TIMM50, Mitochondrial import inner membrane translocase subunit TIM50, Homo sapiens (entries 1 to 228 of 915)

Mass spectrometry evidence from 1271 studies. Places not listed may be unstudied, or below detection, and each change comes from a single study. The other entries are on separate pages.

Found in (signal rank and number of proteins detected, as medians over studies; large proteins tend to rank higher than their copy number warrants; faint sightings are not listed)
  OVCAR-3 cells [no. 140 of 7300 (3 studies, 140 to 580)]
  PANC-1 cells [no. 130 of 5300 (9 studies, middle half 110 to 150)]
  LPS141 cells [no. 200 of 6600 (1 study)]
  NIH:OVCAR-3 cells [no. 200 of 4900 (1 study)]
  BLM cells [no. 320 of 7700 (1 study)]
  Flp-In T-REx 293 cells [no. 390 of 8300 (1 study)]
  SK-MEL-28 cells [no. 380 of 7000 (2 studies, 280 to 470)]
  T-REx-293 cells [no. 480 of 7100 (2 studies, 400 to 560)]
  OV231 cells [no. 520 of 7200 (1 study)]
  HEK293 Flp-In cells [no. 570 of 8400 (1 study)]
  MEG-01 cells [no. 540 of 7300 (2 studies, 370 to 700)]
  SU.86.86 cells [no. 570 of 7900 (1 study)]
  451Lu cells [no. 410 of 4000 (1 study)]
  IMR-90 cells [no. 600 of 7500 (1 study)]
  RD cells [no. 650 of 7700 (2 studies, 570 to 720)]
  RMG-1 cells [no. 420 of 2500 (1 study)]
  pancreatic cancer cells [no. 680 of 6300 (3 studies, 640 to 720)]
  NCI-H1975 cells [no. 770 of 7900 (1 study)]
  PSN1 cells [no. 820 of 8900 (1 study)]
  LUHMES cells [no. 610 of 4700 (2 studies, 540 to 670)]
  naive pluripotent stem cells [no. 580 of 4300 (1 study)]
  UPMD2 cells [no. 520 of 3200 (1 study)]
  SK-MEL-147 cells [no. 850 of 8000 (1 study)]
  SW1463 cells [no. 900 of 8600 (1 study)]
  A549 cells (Homo sapiens with Influenza A virus) [no. 830 of 7100 (4 studies, 740 to 910)]
  differentiated neural progenitor cells [no. 760 of 5900 (1 study)]
  Huh7 cells (Homo sapiens with MERS coronavirus) [no. 850 of 6900 (1 study)]
  A549-ACE2 cells (Homo sapiens with Severe acute respiratory syndrome-related coronavirus) [no. 770 of 5700 (1 study)]
  SF188 cells [no. 540 of 2800 (1 study)]
  OMM2.3 cells [no. 590 of 3300 (1 study)]
  OVCAR-8 cells [no. 800 of 6000 (3 studies, 730 to 1100)]
  bile duct [no. 710 of 4600 (1 study)]
  PEO1 cells [no. 840 of 6300 (1 study)]
  patient-derived tumoroids [no. 860 of 6600 (1 study)]
  A549 cells (Homo sapiens with Human adenovirus C serotype 5) [no. 790 of 5600 (1 study)]
  HEK293 cells [no. 790 of 5500 (51 studies, middle half 550 to 1200)]
  RH36 cells [no. 690 of 4300 (1 study)]
  OMM2.5 cells [no. 620 of 3400 (1 study)]
  NCI-H23 cells [no. 800 of 5400 (2 studies, 350 to 1200)]
  QBI-293 cells [no. 910 of 7000 (1 study)]
  UT-7 cells [no. 830 of 5900 (1 study)]
  OE19 cells [no. 620 of 3200 (1 study)]
  induced hepatocytes [no. 850 of 5900 (1 study)]
  WM239A cells [no. 940 of 7200 (1 study)]
  A549 cells [no. 880 of 6200 (29 studies, middle half 680 to 1100)]
  glioma stem cells [no. 960 of 7000 (3 studies, 580 to 2500)]
  H1688 cells [no. 540 of 2200 (1 study)]
  K029A cells [no. 950 of 6600 (1 study)]
  Merkel cell carcinoma xenograft tumor (Homo sapiens with Mus musculus) [no. 1200 of 11000 (1 study)]
  trophectoderm-like cells [no. 1100 of 8600 (1 study)]
  LNCaP cells [no. 830 of 5000 (8 studies, middle half 660 to 1100)]
  MV4-11 cells [no. 940 of 6300 (6 studies, 530 to 1200)]
  MNT-1 cells [no. 900 of 5800 (2 studies, 670 to 1100)]
  SK-MEL-2 cells [no. 970 of 6600 (1 study)]
  UPMM3 cells [no. 680 of 3200 (1 study)]
  colorectal cancer organoids [no. 960 of 6200 (3 studies, 960 to 1400)]
  KURAMOCHI cells [no. 880 of 5100 (1 study)]
  92-1 cells [no. 680 of 2900 (1 study)]
  JHOC-5 cells [no. 1000 of 6900 (2 studies, 900 to 1200)]
  HD-MB03 cells [no. 820 of 4300 (2 studies, 820 to 830)]
  MKN45 cells [no. 620 of 2400 (1 study)]
  MD55A3 cells [no. 1100 of 7700 (1 study)]
  bladder cancer cell lines [no. 890 of 4900 (1 study)]
  HMC3 cells [no. 1200 of 8100 (2 studies, 600 to 1700)]
  HEK293T cells (Homo sapiens with Severe acute respiratory syndrome coronavirus 2) [no. 940 of 5200 (1 study)]
  OVSAHO cells [no. 920 of 5000 (1 study)]
  PLB-985 cells [no. 1000 of 5900 (1 study)]
  A375R cells [no. 980 of 5600 (1 study)]
  KG-1a cells [no. 1000 of 6000 (1 study)]
  Kasumi-1 cells [no. 940 of 5200 (2 studies, 840 to 1100)]
  UPMM2 cells [no. 720 of 3000 (1 study)]
  K562 cells [no. 1000 of 5900 (23 studies, middle half 760 to 1400)]
  amniotic fluid cells [no. 700 of 2700 (1 study)]
  NCI-H660 cells [no. 1300 of 9500 (1 study)]
  DAOY cells [no. 1000 of 5900 (2 studies, 760 to 1300)]
  SK-N-BE(2)-C cells [no. 920 of 4700 (1 study)]
  right atrial appendage [no. 860 of 3900 (1 study)]
  A549-ACE2 cells [no. 1000 of 5700 (3 studies, 730 to 1500)]
  A549-ACE2 cells (Homo sapiens with Severe acute respiratory syndrome coronavirus 2) [no. 1000 of 5700 (3 studies, 800 to 1700)]
  H1299 cells [no. 1200 of 7300 (3 studies, 510 to 1300)]
  acute myeloid leukemia cells [no. 910 of 4300 (1 study)]
  blastocyst [no. 1100 of 5800 (1 study)]
  left ventricle [no. 990 of 5000 (5 studies, 860 to 1700)]
  WaGa cells (Homo sapiens with Merkel cell polyomavirus) [no. 900 of 4200 (1 study)]
  Huh7 cells [no. 1200 of 7300 (10 studies, middle half 1100 to 1500)]
  TT cells [no. 1300 of 8100 (1 study)]
  H4 cells [no. 1000 of 5100 (1 study)]
  induced pluripotent stem cells [no. 1200 of 7000 (20 studies, middle half 940 to 1500)]
  SW480 cells [no. 1200 of 6700 (8 studies, middle half 850 to 1500)]
  gastric cancer cell lines [no. 1200 of 7500 (1 study)]
  double-positive cells [no. 1100 of 5800 (1 study)]
  A375 cells [no. 1100 of 5800 (15 studies, middle half 780 to 1600)]
  pluripotent stem cells [no. 1100 of 5600 (1 study)]
  DU145 cells [no. 1100 of 6200 (2 studies, 940 to 1300)]
  Hs 578T cells [no. 1100 of 5800 (1 study)]
  right ventricle myocardium [no. 750 of 2600 (1 study)]
  iPSC-derived neurons [no. 1200 of 6800 (6 studies, 460 to 2600)]
  Flp-In 293 cells [no. 1300 of 7700 (1 study)]
  MIA PaCa-2 cells [no. 1100 of 5100 (13 studies, middle half 700 to 1200)]
  Huh-7 Lunet cells [no. 770 of 2700 (1 study)]
  iris [no. 780 of 2800 (1 study)]
  imBMEP-A cells [no. 880 of 3500 (1 study)]
  iPSC-derived endothelial cells [no. 1200 of 6700 (1 study)]
  KMS-34 cells [no. 1000 of 4700 (1 study)]
  left ventricle myocardium [no. 780 of 2700 (2 studies, 750 to 810)]
  OCI-AML2 cells [no. 1100 of 5200 (2 studies, 820 to 1300)]
  BE(2)-C cells [no. 1100 of 5400 (2 studies, 740 to 1500)]
  A549 cells (Homo sapiens with Severe acute respiratory syndrome coronavirus 2) [no. 960 of 4100 (4 studies, 580 to 1900)]
  KG-1 cells [no. 1200 of 6000 (1 study)]
  SW480 and SW620 cells [no. 910 of 3700 (1 study)]
  NUGC-4 cells [no. 730 of 2300 (1 study)]
  iPSC-derived cardiomyocyte differentiation culture [no. 1000 of 4400 (1 study)]
  293T cells (Homo sapiens with Severe acute respiratory syndrome coronavirus 2) [no. 1300 of 7600 (1 study)]
  HepAD38 cells [no. 1000 of 4400 (1 study)]
  U1 cells (Homo sapiens with Human immunodeficiency virus 1) [no. 1200 of 6400 (1 study)]
  KM12L4a cells [no. 1100 of 5600 (1 study)]
  SET-2 cells [no. 1200 of 5900 (1 study)]
  occipital artery [no. 1000 of 4200 (1 study)]
  ERα-CALUX cells [no. 1100 of 4700 (1 study)]
  HEK293T cells (Homo sapiens with Human immunodeficiency virus 2) [no. 440 of 820 (1 study)]
  C-28/I2 cells [no. 960 of 3800 (1 study)]
  N/TERT-1 keratinocytes [no. 1300 of 6900 (1 study)]
  A549 cells (Homo sapiens with Influenza B virus) [no. 1100 of 5300 (1 study)]
  MKL-1 cells (Homo sapiens with Merkel cell polyomavirus) [no. 980 of 3900 (1 study)]
  HEK293T cells [no. 1100 of 5200 (47 studies, middle half 840 to 1400)]
  Mono-Mac-6 cells [no. 1200 of 6000 (1 study)]
  786-O cells [no. 520 of 1100 (2 studies, 270 to 760)]
  germinal vesicle oocytes [no. 1200 of 6000 (1 study)]
  neurons [no. 1200 of 5800 (1 study)]
  A673 cells [no. 1200 of 5900 (2 studies, 1000 to 1400)]
  A431 cells [no. 1200 of 6200 (4 studies, 480 to 1500)]
  valve interstitial cells [no. 1400 of 7600 (1 study)]
  EGI-1 cells [no. 1200 of 5800 (1 study)]
  HBLAK cells [no. 780 of 2400 (1 study)]
  iPSC-derived cardioids [no. 1100 of 4600 (1 study)]
  HT-29 cells [no. 1400 of 7100 (6 studies, 450 to 1900)]
  1321N1 cells [no. 1700 of 11000 (1 study)]
  temporal artery [no. 1000 of 4200 (1 study)]
  HEL92.1.7 cells [no. 1200 of 5800 (1 study)]
  SKOV3-IP1 cells [no. 1300 of 6300 (1 study)]
  MelJuSo cells [no. 1200 of 5000 (2 studies, 1100 to 1200)]
  HEL cells [no. 1200 of 5500 (1 study)]
  HSMM-C3 cells [no. 1000 of 4100 (1 study)]
  MM6 cells [no. 1300 of 5900 (1 study)]
  TEX cells [no. 1400 of 6800 (1 study)]
  liver sinusoidal endothelial cells [no. 1400 of 6800 (1 study)]
  NT2 cells [no. 1300 of 6100 (2 studies, 1200 to 1400)]
  AGS cells [no. 1200 of 5300 (3 studies, 1100 to 1400)]
  heart left ventricle [no. 1100 of 4300 (4 studies, 750 to 1700)]
  NB1 cells [no. 1500 of 8300 (2 studies, 1200 to 1900)]
  HT-1080 cells [no. 1200 of 5000 (5 studies, 960 to 2100)]
  temporal cortex [no. 1200 of 4800 (2 studies, 940 to 1400)]
  LS180 cells [no. 1800 of 11000 (1 study)]
  HLE-B3 cells [no. 1100 of 4600 (1 study)]
  ML-2 cells [no. 1300 of 5800 (1 study)]
  Huh1 cells [no. 1300 of 5900 (2 studies, 990 to 1600)]
  Calu-3 cells [no. 1500 of 7400 (2 studies, 1100 to 1800)]
  PL-21 cells [no. 1300 of 5700 (1 study)]
  cultured cancer cells [no. 1600 of 8300 (1 study)]
  neural progenitor cells [no. 1500 of 7300 (3 studies, 1100 to 2500)]
  HAP1 cells [no. 1400 of 7000 (12 studies, middle half 1100 to 1700)]
  1411H cells [no. 780 of 2100 (1 study)]
  OV81.2 cells [no. 1500 of 7200 (1 study)]
  LGG275 astrocytoma cells [no. 1200 of 5300 (1 study)]
  HepG2 cells [no. 1300 of 5800 (21 studies, middle half 850 to 1500)]
  prostate cancer organoids [no. 1500 of 7100 (1 study)]
  LX-2 cells [no. 1500 of 7300 (2 studies, 770 to 2200)]
  CHME3 cells [no. 1100 of 3800 (1 study)]
  SNU-C5 cells (Homo sapiens with Escherichia coli) [no. 1700 of 9100 (1 study)]
  PeTa cells [no. 1100 of 3700 (1 study)]
  colon cancer cells [no. 1400 of 6100 (1 study)]
  MCF10A cells [no. 1300 of 5600 (9 studies, middle half 1100 to 1800)]
  SK-MEL-239 cells [no. 1200 of 4700 (1 study)]
  MDA-MB-435 cells [no. 790 of 2000 (1 study)]
  jejunal enteroids [no. 1400 of 6700 (1 study)]
  U2OS cells [no. 1200 of 5000 (19 studies, middle half 1100 to 1500)]
  Jurkat cells [no. 1400 of 6200 (17 studies, middle half 980 to 1600)]
  MCF7-TR cells [no. 990 of 3100 (1 study)]
  patient-derived glioblastoma cells [no. 1100 of 4100 (1 study)]
  glioblastoma stem cells [no. 960 of 2900 (2 studies, 520 to 1400)]
  293T cells [no. 1300 of 5400 (2 studies)]
  NALM-6 cells [no. 1600 of 8100 (1 study)]
  AC16 cells [no. 1400 of 6500 (2 studies, 1100 to 1800)]
  OCI-AML5 cells [no. 1400 of 5900 (1 study)]
  GAMG cells [no. 1500 of 7000 (2 studies, 1000 to 2000)]
  SCC61 cells [no. 1000 of 3300 (1 study)]
  iPSC-derived cardiac cells [no. 1500 of 6800 (1 study)]
  EA.hy926 cells [no. 1600 of 7900 (2 studies, 1200 to 2000)]
  HUVEC-CS cells [no. 1400 of 5900 (1 study)]
  NCI-H292 cells [no. 820 of 2000 (1 study)]
  endothelial colony forming cells [no. 1700 of 8300 (1 study)]
  hepatic stellate cells [no. 1500 of 6400 (1 study)]
  skin tumor [no. 1500 of 6500 (1 study)]
  HUVEC [no. 1400 of 6300 (6 studies, 850 to 2500)]
  SNU-C5 cells [no. 1600 of 8000 (1 study)]
  Expi293F cells [no. 1100 of 3400 (1 study)]
  OECM-1 cells [no. 1500 of 6700 (1 study)]
  A2780 cells [no. 1400 of 6100 (4 studies, 1200 to 2300)]
  SW620 cells [no. 1500 of 6500 (5 studies, 1000 to 1700)]
  QH cells [no. 1100 of 3500 (1 study)]
  A549-hACE2 cells (Homo sapiens with Severe acute respiratory syndrome coronavirus 2) [no. 1500 of 6700 (1 study)]
  U251 cells [no. 1400 of 5400 (3 studies, 1100 to 1800)]
  Huh7 xenograft tumor (Homo sapiens with Mus musculus) [no. 1200 of 4400 (1 study)]
  A549-hACE2 cells [no. 1500 of 6700 (1 study)]
  UM-UC-3 cells [no. 1200 of 4100 (2 studies, 940 to 1400)]
  HL-60 cells [no. 1300 of 4600 (6 studies, 750 to 2100)]
  T24 cells [no. 1400 of 5700 (3 studies, 1100 to 2800)]
  cholangiocytes [no. 1600 of 7500 (1 study)]
  Huh7 cells (Homo sapiens with SARS coronavirus) [no. 1500 of 6500 (1 study)]
  diffuse intrinsic pontine glioma cells [no. 950 of 2600 (1 study)]
  H1944 cells [no. 960 of 2700 (1 study)]
  proximal tubular epithelial cells [no. 1500 of 6400 (1 study)]
  jejunal enterocytes [no. 1500 of 6200 (1 study)]
  BT-20 cells [no. 1500 of 6000 (2 studies, 710 to 2200)]
  AMO-1 cells [no. 1200 of 3900 (2 studies, 980 to 1400)]
  CD8+ CAR-T cells [no. 1500 of 6400 (1 study)]
  MO3.13 cells [no. 1100 of 3200 (1 study)]
  glioblastoma cells [no. 1500 of 6400 (5 studies, 860 to 2100)]
  SW1710 cells [no. 960 of 2500 (1 study)]
  CuFi-5 cells [no. 1200 of 3700 (1 study)]
  colorectal tumor [no. 1400 of 5100 (4 studies, 460 to 1800)]
  prostate cancer cells [no. 1600 of 7100 (3 studies, 910 to 1700)]
  UMRC-2 cells [no. 940 of 2400 (1 study)]
  PNT1A cells [no. 1400 of 5300 (1 study)]
  stem cell-derived cerebral organoids [no. 1400 of 5600 (1 study)]
  U-87 MG cells [no. 1400 of 5200 (4 studies, 1300 to 1400)]
  iPSC-derived dopaminergic neurons [no. 1800 of 8800 (1 study)]
  PC-3 cells [no. 1500 of 5800 (10 studies, middle half 1100 to 2200)]